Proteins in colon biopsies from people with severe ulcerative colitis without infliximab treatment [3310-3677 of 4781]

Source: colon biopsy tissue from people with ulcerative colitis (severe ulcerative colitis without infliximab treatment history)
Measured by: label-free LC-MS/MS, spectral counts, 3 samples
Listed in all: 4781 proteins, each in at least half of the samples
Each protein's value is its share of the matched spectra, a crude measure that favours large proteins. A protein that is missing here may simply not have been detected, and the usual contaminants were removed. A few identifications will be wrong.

NADH dehydrogenase [ubiquinone] 1 beta subcomplex subunit 3 (NDUFB3): 67 ppm; Peroxisomal membrane protein 11B (PEX11B): 67 ppm; Microtubule-associated protein RP/EB family member 2 (MAPRE2): 67 ppm; RNA-binding protein 42 (RBM42): 67 ppm; MAP7 domain-containing protein 1 (MAP7D1): 67 ppm; GTP-binding protein Di-Ras3 (DIRAS3): 67 ppm; Aldo-keto reductase family 1 member C1 (AKR1C1): 67 ppm; Serine/threonine-protein phosphatase 2A 56 kDa regulatory subunit delta isoform (PPP2R5D): 67 ppm; Lariat debranching enzyme (DBR1): 67 ppm; RNA polymerase II subunit A C-terminal domain phosphatase SSU72 (SSU72): 67 ppm; PHD finger-like domain-containing protein 5A (PHF5A): 67 ppm; Large ribosomal subunit protein eL19 (RPL19): 67 ppm; Macrophage colony-stimulating factor 1 receptor (CSF1R): 67 ppm; Deubiquitinating protein VCPIP1 (VCPIP1): 67 ppm; SNARE-associated protein Snapin (SNAPIN): 67 ppm.
Dehydrogenase/reductase SDR family member 9 (DHRS9): 67 ppm; CD209 antigen (CD209): 67 ppm; ATPase inhibitor, mitochondrial (ATP5IF1): 67 ppm; Ribonuclease pancreatic (RNASE1): 67 ppm; Tudor-interacting repair regulator protein (NUDT16L1): 67 ppm; Cdc42 effector protein 1 (CDC42EP1): 67 ppm; ATP synthase F(0) complex subunit 8 (MT-ATP8): 67 ppm; Profilin-2 (PFN2): 67 ppm; Probable RNA-binding protein EIF1AD (EIF1AD): 67 ppm; DNA-directed RNA polymerase II subunit RPB2 (POLR2B): 67 ppm, detected in 2 of 3; Sphingosine-1-phosphate lyase 1 (SGPL1): 67 ppm, detected in 2 of 3; Dual E2 ubiquitin-conjugating enzyme/E3 ubiquitin-protein ligase BIRC6 (BIRC6): 67 ppm, detected in 2 of 3; Fatty acid CoA ligase Acsl3 (ACSL3): 67 ppm, detected in 2 of 3; WD repeat-containing protein 13 (WDR13): 66 ppm, detected in 2 of 3; MOB kinase activator 1B (MOB1B): 66 ppm.
Rho GTPase-activating protein 27 (ARHGAP27): 66 ppm; DnaJ homolog subfamily B member 6 (DNAJB6): 66 ppm; Geranylgeranyl transferase type-1 subunit beta (PGGT1B): 66 ppm; Alpha-1,3-mannosyl-glycoprotein 2-beta-N-acetylglucosaminyltransferase (MGAT1): 66 ppm; Neutral cholesterol ester hydrolase 1 (NCEH1): 66 ppm; Voltage-gated monoatomic cation channel TMEM109 (TMEM109): 66 ppm; V-type proton ATPase subunit G 1 (ATP6V1G1): 66 ppm; L-aminoadipate-semialdehyde dehydrogenase-phosphopantetheinyl transferase (AASDHPPT): 66 ppm; Low affinity immunoglobulin gamma Fc region receptor II-a (FCGR2A): 66 ppm; Selenocysteine-specific elongation factor (EEFSEC): 66 ppm; ATP-binding cassette sub-family F member 3 (ABCF3): 66 ppm; Pseudouridylate synthase 1 homolog (PUS1): 66 ppm; Small ribosomal subunit protein uS12 (RPS23): 66 ppm; NADH dehydrogenase [ubiquinone] 1 subunit C2 (NDUFC2): 66 ppm; Brefeldin A-inhibited guanine nucleotide-exchange protein 2 (ARFGEF2): 66 ppm.
Ubiquitin-like FUBI-ribosomal protein eS30 fusion protein (FAU): 66 ppm; RNA-binding protein NOB1 (NOB1): 66 ppm; Transmembrane protein 33 (TMEM33): 66 ppm; Fatty acid-binding protein, adipocyte (FABP4): 65 ppm, detected in 2 of 3; NADH dehydrogenase [ubiquinone] 1 alpha subcomplex subunit 6 (NDUFA6): 65 ppm, detected in 2 of 3; GTPase IMAP family member 1 (GIMAP1): 65 ppm, detected in 2 of 3; Signal transducer and activator of transcription 2 (STAT2): 65 ppm, detected in 2 of 3; V-type proton ATPase subunit D (ATP6V1D): 65 ppm; Tyrosine-protein kinase ZAP-70 (ZAP70): 65 ppm; EKC/KEOPS complex subunit TP53RK (TP53RK): 65 ppm; Urokinase-type plasminogen activator (PLAU): 65 ppm; H/ACA ribonucleoprotein complex subunit 2 (NHP2): 65 ppm; Protein Hook homolog 3 (HOOK3): 64 ppm, detected in 2 of 3; Large ribosomal subunit protein uL14m (MRPL14): 64 ppm, detected in 2 of 3; TP53-binding protein 1 (TP53BP1): 64 ppm, detected in 2 of 3.
Liprin-alpha-1 (PPFIA1): 64 ppm, detected in 2 of 3; UMP-CMP kinase 2, mitochondrial (CMPK2): 63 ppm, detected in 2 of 3; Protoporphyrinogen oxidase (PPOX): 63 ppm, detected in 2 of 3; Regulation of nuclear pre-mRNA domain-containing protein 2 (RPRD2): 63 ppm, detected in 2 of 3; Ran-binding protein 9 (RANBP9): 63 ppm, detected in 2 of 3; Alpha-internexin (INA): 63 ppm, detected in 2 of 3; Indoleamine 2,3-dioxygenase 1 (IDO1): 63 ppm, detected in 2 of 3; NEDD8-activating enzyme E1 regulatory subunit (NAE1): 63 ppm, detected in 2 of 3; TRAF-type zinc finger domain-containing protein 1 (TRAFD1): 63 ppm, detected in 2 of 3; 5'-3' exonuclease PLD4 (PLD4): 63 ppm, detected in 2 of 3; NF-kappa-B inhibitor epsilon (NFKBIE): 63 ppm, detected in 2 of 3; Mannan-binding lectin serine protease 1 (MASP1): 63 ppm, detected in 2 of 3; RNA polymerase II-associated factor 1 homolog (PAF1): 63 ppm, detected in 2 of 3; Acylglycerol kinase, mitochondrial (AGK): 63 ppm, detected in 2 of 3; NFATC2-interacting protein (NFATC2IP): 63 ppm, detected in 2 of 3.
Choline dehydrogenase, mitochondrial (CHDH): 63 ppm, detected in 2 of 3; Bromodomain-containing protein 4 (BRD4): 63 ppm; Insulin-like peptide INSL5 (INSL5): 62 ppm, detected in 2 of 3; Dynein axonemal assembly factor 10 (DNAAF10): 62 ppm, detected in 2 of 3; Mediator of RNA polymerase II transcription subunit 29 (MED29): 62 ppm, detected in 2 of 3; Vacuolar protein-sorting-associated protein 25 (VPS25): 62 ppm; E3 ubiquitin-protein ligase TRIM56 (TRIM56): 62 ppm; Cadherin-related family member 2 (CDHR2): 62 ppm, detected in 2 of 3; Keratin, type II cytoskeletal 7 (KRT7): 62 ppm, detected in 2 of 3; Nibrin (NBN): 62 ppm; Heterogeneous nuclear ribonucleoprotein L-like (HNRNPLL): 62 ppm; Spastin (SPAST): 62 ppm; Iron-responsive element-binding protein 2 (IREB2): 62 ppm; Uroporphyrinogen-III synthase (Mgu): 62 ppm; Trophoblast glycoprotein (TPBG): 62 ppm.
RNA-binding motif, single-stranded-interacting protein 1 (RBMS1): 62 ppm; Transforming acidic coiled-coil-containing protein 3 (TACC3): 62 ppm; NF-kappa-B inhibitor-interacting Ras-like protein 2 (NKIRAS2): 62 ppm; Huntingtin-interacting protein 1 (HIP1): 62 ppm, detected in 2 of 3; TBC1 domain family member 1 (TBC1D1): 62 ppm, detected in 2 of 3; 2'-5'-oligoadenylate synthase 3 (OAS3): 62 ppm, detected in 2 of 3; Ubiquitin carboxyl-terminal hydrolase 8 (USP8): 62 ppm, detected in 2 of 3; Toll-like receptor 2 (TLR2): 62 ppm, detected in 2 of 3; Rab-interacting lysosomal protein (RILP): 61 ppm; Autophagy-related protein 16-1 (ATG16L1): 61 ppm; Cytochrome b5 (CYB5A): 61 ppm; HLA class II histocompatibility antigen, DQ alpha 1 chain (HLA-DQA1): 61 ppm; von Willebrand factor A domain-containing protein 8 (VWA8): 61 ppm; Zinc finger FYVE domain-containing protein 16 (ZFYVE16): 61 ppm; La-related protein 4 (LARP4): 61 ppm.
Decreased expression in renal and prostate cancer protein (DERPC): 61 ppm; NADH dehydrogenase [ubiquinone] 1 alpha subcomplex assembly factor 3 (NDUFAF3): 61 ppm; Mitochondrial potassium channel (CCDC51): 61 ppm; Immediate early response 3-interacting protein 1 (IER3IP1): 61 ppm; Vesicle transport protein USE1 (USE1): 61 ppm; Retinoid-binding protein 7 (RBP7): 61 ppm; Proteasome assembly chaperone 3 (PSMG3): 61 ppm; Rho GTPase-activating protein 9 (ARHGAP9): 61 ppm; Sister chromatid cohesion protein PDS5 homolog A (PDS5A): 61 ppm; Guanidino acid hydrolase, mitochondrial (AGMAT): 61 ppm; Glutamate-rich WD repeat-containing protein 1 (GRWD1): 61 ppm; Succinate-semialdehyde dehydrogenase, mitochondrial (ALDH5A1): 61 ppm; Polyglutamine-binding protein 1 (PQBP1): 61 ppm; U5 small nuclear ribonucleoprotein TSSC4 (TSSC4): 61 ppm; Trinucleotide repeat-containing gene 6B protein (TNRC6B): 61 ppm.
Transcription factor EB (TFEB): 61 ppm; Ataxin-2 (ATXN2): 61 ppm; Secretagogin (SCGN): 61 ppm; Vacuolar protein sorting-associated protein 52 homolog (VPS52): 61 ppm; Rab-like protein 3 (RABL3): 61 ppm; Syntaxin-8 (STX8): 61 ppm; Induced myeloid leukemia cell differentiation protein Mcl-1 (MCL1): 61 ppm; Eukaryotic translation initiation factor 4 gamma 3 (EIF4G3): 61 ppm; E3 ubiquitin-protein ligase RNF126 (RNF126): 61 ppm; Transcription factor JunB (JUNB): 61 ppm; CDP-diacylglycerol--inositol 3-phosphatidyltransferase (CDIPT): 61 ppm; tRNA (adenine(58)-N(1))-methyltransferase non-catalytic subunit TRM6 (TRMT6): 61 ppm; Immunoglobulin heavy variable 3-64D (IGHV3-64D): 61 ppm; E3 ubiquitin-protein ligase TRIM38 (TRIM38): 61 ppm; Immunoglobulin kappa variable 2D-29 (IGKV2D-29): 61 ppm.
DnaJ homolog subfamily C member 5 (DNAJC5): 61 ppm; Charged multivesicular body protein 1a (CHMP1A): 61 ppm; BAG family molecular chaperone regulator 4 (BAG4): 61 ppm; Myeloid-associated differentiation marker (MYADM): 61 ppm; Protein EVI2B (EVI2B): 61 ppm; Probable E3 ubiquitin-protein ligase HERC4 (HERC4): 61 ppm; Putative divalent cation/proton antiporter TMEM165 (TMEM165): 61 ppm; Uncharacterized protein MISP3 (MISP3): 61 ppm, detected in 2 of 3; Docking protein 1 (DOK1): 60 ppm; NEDD8-conjugating enzyme UBE2F (UBE2F): 60 ppm; Beta-centractin (ACTR1B): 60 ppm; Glia maturation factor beta (GMFB): 60 ppm; Transcription initiation factor TFIID subunit 9B (TAF9B): 60 ppm; Ubiquitin-like protein 5 (UBL5): 60 ppm; Mitochondrial intermembrane space import and assembly protein 40 (CHCHD4): 60 ppm.
Macrosialin (CD68): 60 ppm; AN1-type zinc finger protein 2B (ZFAND2B): 60 ppm; CCAAT/enhancer-binding protein beta (CEBPB): 60 ppm; Small nuclear ribonucleoprotein F (SNRPF): 60 ppm; Tetraspanin-15 (TSPAN15): 60 ppm; Complement C1r subcomponent-like protein (C1RL): 60 ppm; DNA-directed RNA polymerase II subunit RPB9 (POLR2I): 60 ppm; Leucine-rich repeat-containing protein 1 (LRRC1): 60 ppm; Pyruvate dehydrogenase phosphatase regulatory subunit, mitochondrial (PDPR): 60 ppm; YTH domain-containing family protein 2 (YTHDF2): 60 ppm; WASH complex subunit 3 (WASHC3): 60 ppm; Apoptotic protease-activating factor 1 (APAF1): 60 ppm, detected in 2 of 3; Vacuolar protein sorting-associated protein 11 homolog (VPS11): 60 ppm, detected in 2 of 3; Phosphatidylinositol 4,5-bisphosphate 3-kinase catalytic subunit delta isoform (PIK3CD): 60 ppm, detected in 2 of 3; Aldehyde dehydrogenase family 3 member B1 (ALDH3B1): 60 ppm, detected in 2 of 3.
Endonuclease G, mitochondrial (ENDOG): 60 ppm; Integrin beta-7 (ITGB7): 60 ppm; Ubiquilin-4 (UBQLN4): 60 ppm; Prostamide/prostaglandin F synthase (PRXL2B): 60 ppm; E3 ubiquitin-protein ligase ZNRF2 (ZNRF2): 60 ppm; Protein phosphatase 1 regulatory subunit 12B (PPP1R12B): 60 ppm; Holocytochrome c-type synthase (HCCS): 60 ppm; Coronin-2A (CORO2A): 60 ppm; V-set and immunoglobulin domain-containing protein 2 (VSIG2): 60 ppm; Transmembrane emp24 domain-containing protein 3 (TMED3): 60 ppm; Pre-mRNA-splicing factor ISY1 homolog (ISY1): 60 ppm; Proteasome maturation protein (POMP): 60 ppm; Insulin-like growth factor-binding protein 3 (IGFBP3): 60 ppm; Geranylgeranyl pyrophosphate synthase (GGPS1): 60 ppm; Phospholipid-transporting ATPase IF (ATP11B): 60 ppm.
Protein ENL (MLLT1): 60 ppm; Choline transporter-like protein 1 (SLC44A1): 60 ppm; Complement factor H-related protein 5 (CFHR5): 60 ppm; Apoptosis regulator BAX (BAX): 60 ppm; EH domain-containing protein 3 (EHD3): 60 ppm; Calcium/calmodulin-dependent protein kinase type II subunit gamma (CAMK2G): 60 ppm; Transmembrane emp24 domain-containing protein 1 (TMED1): 60 ppm; Biogenesis of lysosome-related organelles complex 1 subunit 1 (BLOC1S1): 60 ppm; Large ribosomal subunit protein mL44 (MRPL44): 60 ppm; DCN1-like protein 1 (DCUN1D1): 60 ppm; Cathepsin K (CTSK): 60 ppm; Toll-like receptor 8 (TLR8): 60 ppm; HEAT repeat-containing protein 5B (HEATR5B): 60 ppm; WD repeat-containing protein 37 (WDR37): 60 ppm; NAD-dependent protein deacylase sirtuin-5, mitochondrial (SIRT5): 60 ppm, detected in 2 of 3.
Taperin (TPRN): 60 ppm, detected in 2 of 3; UDP-GlcNAc:betaGal beta-1,3-N-acetylglucosaminyltransferase 7 (B3GNT7): 60 ppm, detected in 2 of 3; Eukaryotic translation initiation factor 4E-binding protein 1 (EIF4EBP1): 60 ppm, detected in 2 of 3; Maestro heat-like repeat-containing protein family member 1 (MROH1): 59 ppm; Cadherin-11 (CDH11): 59 ppm; TSC22 domain family protein 1 (TSC22D1): 59 ppm; HLA class II histocompatibility antigen, DP beta 1 chain (HLA-DPB1): 59 ppm; Leukosialin (SPN): 59 ppm; Immunoglobulin lambda variable 8-61 (IGLV8-61): 59 ppm; Immunoglobulin lambda variable 3-9 (IGLV3-9): 59 ppm; Bifunctional peptidase and (3S)-lysyl hydroxylase JMJD7 (JMJD7): 59 ppm; Immunoglobulin heavy variable 2-70D (IGHV2-70D): 59 ppm; Activating signal cointegrator 1 (TRIP4): 59 ppm; Aspartate--tRNA ligase, mitochondrial (DARS2): 59 ppm; Tubulin alpha-1C chain (TUBA1C): 59 ppm.
Cysteine-rich protein 1 (CRIP1): 59 ppm; P2X purinoceptor 4 (P2RX4): 59 ppm; Ubiquitin thioesterase otulin (OTULIN): 59 ppm; Protein phosphatase 1 regulatory subunit 14B (PPP1R14B): 59 ppm; ATP synthase F(0) complex subunit k, mitochondrial (ATP5MK): 59 ppm; Apolipoprotein M (APOM): 59 ppm; Acidic leucine-rich nuclear phosphoprotein 32 family member E (ANP32E): 59 ppm; Transmembrane protein 106B (TMEM106B): 59 ppm; Biogenesis of lysosome-related organelles complex 1 subunit 4 (BLOC1S4): 59 ppm; NADH dehydrogenase [ubiquinone] 1 beta subcomplex subunit 11, mitochondrial (NDUFB11): 59 ppm; Calcium load-activated calcium channel (TMCO1): 59 ppm; MTOR-associated protein MEAK7 (MEAK7): 59 ppm; E3 ubiquitin-protein ligase RNF149 (RNF149): 59 ppm; Probable ATP-dependent RNA helicase DDX60 (DDX60): 59 ppm; Osteopetrosis-associated transmembrane protein 1 (OSTM1): 59 ppm.
Transmembrane protein 205 (TMEM205): 59 ppm; Serum paraoxonase/arylesterase 2 (PON2): 59 ppm; Transforming growth factor beta-1 proprotein (TGFB1): 59 ppm; Proteasome activator complex subunit 3 (PSME3): 59 ppm; NEDD4-binding protein 1 (N4BP1): 59 ppm; ATP synthase F(0) complex subunit f, mitochondrial (ATP5MF): 59 ppm; Serum paraoxonase/arylesterase 1 (PON1): 59 ppm; Vascular cell adhesion protein 1 (VCAM1): 59 ppm; Cdc42 effector protein 2 (CDC42EP2): 59 ppm; Hepatoma-derived growth factor-related protein 3 (HDGFL3): 59 ppm; Ubiquitin-conjugating enzyme E2 A (UBE2A): 59 ppm; Probable cytosolic iron-sulfur protein assembly protein CIAO1 (CIAO1): 59 ppm; Proteasomal ATPase-associated factor 1 (PAAF1): 59 ppm; Mediator of RNA polymerase II transcription subunit 9 (MED9): 59 ppm; Rho guanine nucleotide exchange factor 5 (ARHGEF5): 59 ppm.
Neurolysin, mitochondrial (NLN): 59 ppm; Bcl2-associated agonist of cell death (BAD): 59 ppm; Polypyrimidine tract-binding protein 3 (PTBP3): 59 ppm; Eukaryotic translation elongation factor 1 epsilon-1 (EEF1E1): 59 ppm; Vimentin-type intermediate filament-associated coiled-coil protein (VMAC): 59 ppm; Proline-rich protein PRCC (PRCC): 59 ppm; PDZ domain-containing protein 11 (PDZD11): 59 ppm; Zinc finger CCCH-type antiviral protein 1-like (ZC3HAV1L): 59 ppm; Ubiquitin-conjugating enzyme E2 R2 (UBE2R2): 59 ppm; F-actin-uncapping protein LRRC16A (CARMIL1): 59 ppm; Cordon-bleu protein-like 1 (COBLL1): 59 ppm; Stromal cell-derived factor 2 (SDF2): 59 ppm; Signal recognition particle 19 kDa protein (SRP19): 59 ppm; Coatomer subunit zeta-1 (COPZ1): 59 ppm; ADP-ribosylation factor 5 (ARF5): 59 ppm.
ADP/ATP translocase 1 (SLC25A4): 59 ppm; Survival of motor neuron-related-splicing factor 30 (SMNDC1): 59 ppm; Elafin (PI3): 59 ppm; Mitochondrial 10-formyltetrahydrofolate dehydrogenase (ALDH1L2): 59 ppm; Ribose-phosphate pyrophosphokinase 1 (PRPS1): 59 ppm; Ubiquitin conjugation factor E4 A (UBE4A): 59 ppm, detected in 2 of 3; Baculoviral IAP repeat-containing protein 1 (NAIP): 59 ppm, detected in 2 of 3; Differentially expressed in FDCP 6 homolog (DEF6): 59 ppm, detected in 2 of 3; Centromere/kinetochore protein zw10 homolog (ZW10): 59 ppm, detected in 2 of 3; MAP kinase-activated protein kinase 2 (MAPKAPK2): 59 ppm, detected in 2 of 3; Ubiquitin-protein ligase E3A (UBE3A): 59 ppm, detected in 2 of 3; Vacuolar protein sorting-associated protein 45 (VPS45): 59 ppm, detected in 2 of 3; Disintegrin and metalloproteinase domain-containing protein 8 (ADAM8): 59 ppm, detected in 2 of 3; Cullin-1 (CUL1): 59 ppm, detected in 2 of 3; Protein DPCD (DPCD): 59 ppm, detected in 2 of 3.
Insulin-like growth factor-binding protein complex acid labile subunit (IGFALS): 59 ppm, detected in 2 of 3; Protocadherin-16 (DCHS1): 59 ppm, detected in 2 of 3; Syntenin-2 (SDCBP2): 59 ppm, detected in 2 of 3; Protein THEM6 (THEM6): 59 ppm; Importin subunit alpha-7 (KPNA6): 59 ppm; Retinol dehydrogenase 11 (RDH11): 59 ppm; AP-1 complex subunit gamma-like 2 (AP1G2): 59 ppm; Glutamine-dependent NAD(+) synthetase (NADSYN1): 59 ppm; Phospholipid phosphatase 3 (PLPP3): 59 ppm; ADP-ribosylation factor-like protein 8A (ARL8A): 59 ppm; Ubiquitin-conjugating enzyme E2 D1 (UBE2D1): 59 ppm; E3 ubiquitin-protein ligase TRIM47 (TRIM47): 59 ppm; Probable bifunctional dTTP/UTP pyrophosphatase/methyltransferase protein (ASMTL): 59 ppm; Cartilage-associated protein (CRTAP): 59 ppm; Protein mago nashi homolog (MAGOH): 59 ppm.
Insulin receptor (INSR): 59 ppm; EGF domain-specific O-linked N-acetylglucosamine transferase (EOGT): 59 ppm; Carbonic anhydrase 3 (CA3): 59 ppm; Inositol-3-phosphate synthase 1 (ISYNA1): 58 ppm; Nucleoside diphosphate phosphatase ENTPD5 (ENTPD5): 58 ppm; Glucosamine-6-phosphate deaminase 2 (GNPDA2): 58 ppm; Ankyrin-2 (ANK2): 58 ppm; Neuromodulin (GAP43): 58 ppm; Macrophage scavenger receptor types I and II (MSR1): 58 ppm; Large ribosomal subunit protein bL19m (MRPL19): 58 ppm, detected in 2 of 3; Large ribosomal subunit protein uL4m (MRPL4): 58 ppm, detected in 2 of 3; Protein mono-ADP-ribosyltransferase PARP9 (PARP9): 58 ppm, detected in 2 of 3; Focadhesin (FOCAD): 58 ppm, detected in 2 of 3; E3 ubiquitin-protein ligase UBR1 (UBR1): 58 ppm, detected in 2 of 3; TATA-binding protein-associated factor 172 (BTAF1): 58 ppm, detected in 2 of 3.
Rho GTPase-activating protein 15 (ARHGAP15): 58 ppm, detected in 2 of 3; Inositol 1,4,5-trisphosphate-gated calcium channel ITPR2 (ITPR2): 58 ppm, detected in 2 of 3; Trafficking protein particle complex subunit 11 (TRAPPC11): 58 ppm, detected in 2 of 3; Protein disulfide isomerase CRELD1 (CRELD1): 58 ppm, detected in 2 of 3; 2-hydroxyacyl-CoA lyase 2 (ILVBL): 57 ppm; Phosphatidylserine lipase ABHD16A (ABHD16A): 57 ppm; Echinoderm microtubule-associated protein-like 3 (EML3): 57 ppm; Band 4.1-like protein 1 (EPB41L1): 57 ppm, detected in 2 of 3; Coiled-coil domain-containing protein 9 (CCDC9): 57 ppm, detected in 2 of 3; Protein transport protein Sec61 subunit alpha isoform 1 (SEC61A1): 56 ppm, detected in 2 of 3; PAT complex subunit CCDC47 (CCDC47): 56 ppm, detected in 2 of 3; Activating signal cointegrator 1 complex subunit 3 (ASCC3): 56 ppm, detected in 2 of 3; Large ribosomal subunit protein eL34 (RPL34): 56 ppm, detected in 2 of 3; Phosphatidylinositol 5-phosphate 4-kinase type-2 gamma (PIP4K2C): 56 ppm, detected in 2 of 3; Small ribosomal subunit protein mS26 (MRPS26): 56 ppm, detected in 2 of 3.
N-acetylneuraminate lyase (NPL): 56 ppm, detected in 2 of 3; Cytochrome b-c1 complex subunit 8 (UQCRQ): 56 ppm, detected in 2 of 3; Integrin alpha-7 (ITGA7): 56 ppm, detected in 2 of 3; RNA-binding protein 15 (RBM15): 55 ppm, detected in 2 of 3; Mitogen-activated protein kinase kinase kinase 3 (MAP3K3): 55 ppm, detected in 2 of 3; Rho guanine nucleotide exchange factor 17 (ARHGEF17): 55 ppm, detected in 2 of 3; RNA polymerase-associated protein RTF1 homolog (RTF1): 54 ppm, detected in 2 of 3; Angiopoietin-related protein 2 (ANGPTL2): 54 ppm, detected in 2 of 3; Oxidized low-density lipoprotein receptor 1 (OLR1): 54 ppm, detected in 2 of 3; Syntaxin-6 (STX6): 54 ppm, detected in 2 of 3; Tumor necrosis factor-inducible gene 6 protein (TNFAIP6): 54 ppm, detected in 2 of 3; DNA topoisomerase 2-beta (TOP2B): 54 ppm, detected in 2 of 3; DNA repair protein RAD50 (RAD50): 54 ppm, detected in 2 of 3; Protein Red (IK): 54 ppm, detected in 2 of 3; Transcription factor E2F4 (E2F4): 54 ppm, detected in 2 of 3.
Tubulin beta-1 chain (TUBB1): 54 ppm; Diacylglycerol kinase zeta (DGKZ): 54 ppm; Acyl-coenzyme A synthetase ACSM3, mitochondrial (ACSM3): 53 ppm, detected in 2 of 3; Replication factor C subunit 4 (RFC4): 53 ppm, detected in 2 of 3; Aminomethyltransferase, mitochondrial (AMT): 53 ppm, detected in 2 of 3; DNA polymerase delta subunit 2 (POLD2): 53 ppm, detected in 2 of 3; Uncharacterized protein KIAA1671 (KIAA1671): 53 ppm, detected in 2 of 3; Cysteine desulfurase (NFS1): 53 ppm, detected in 2 of 3; Kallikrein-1 (KLK1): 53 ppm; Proton-coupled amino acid transporter 1 (SLC36A1): 53 ppm; SPRY domain-containing protein 7 (SPRYD7): 53 ppm; B-cell antigen receptor complex-associated protein alpha chain (CD79A): 53 ppm; DNA-directed RNA polymerases I and III subunit RPAC2 (POLR1D): 53 ppm; Zinc finger protein 24 (ZNF24): 53 ppm; Acyl-coenzyme A thioesterase 13 (ACOT13): 53 ppm.
Syndecan-1 (SDC1): 53 ppm; B-cell lymphoma 3 protein (BCL3): 53 ppm; Exosome complex component CSL4 (EXOSC1): 53 ppm; Pre-mRNA-splicing factor RBM22 (RBM22): 53 ppm; Activity-dependent neuroprotector homeobox protein (ADNP): 53 ppm; Centrosomal protein of 41 kDa (CEP41): 53 ppm; Queuine tRNA-ribosyltransferase catalytic subunit 1 (QTRT1): 53 ppm; Sex hormone-binding globulin (SHBG): 53 ppm; Corrinoid adenosyltransferase MMAB (MMAB): 53 ppm; Acyl-coenzyme A thioesterase 8 (ACOT8): 53 ppm; Neural cell adhesion molecule 1 (NCAM1): 53 ppm; Proline-rich AKT1 substrate 1 (AKT1S1): 53 ppm; Heat shock factor-binding protein 1 (HSBP1): 53 ppm; Retinol dehydrogenase 13 (RDH13): 53 ppm; DNA topoisomerase 1 (TOP1): 53 ppm, detected in 2 of 3.
Syntaxin-3 (STX3): 53 ppm, detected in 2 of 3; Phospholipase D1 (PLD1): 53 ppm, detected in 2 of 3; Nuclear pore complex protein Nup93 (NUP93): 53 ppm, detected in 2 of 3; Lysine-specific demethylase 3B (KDM3B): 53 ppm, detected in 2 of 3; Aldehyde oxidase (AOX1): 53 ppm, detected in 2 of 3; Protein wntless homolog (WLS): 53 ppm, detected in 2 of 3; WW domain-containing transcription regulator protein 1 (WWTR1): 52 ppm; Glycine amidinotransferase, mitochondrial (GATM): 52 ppm.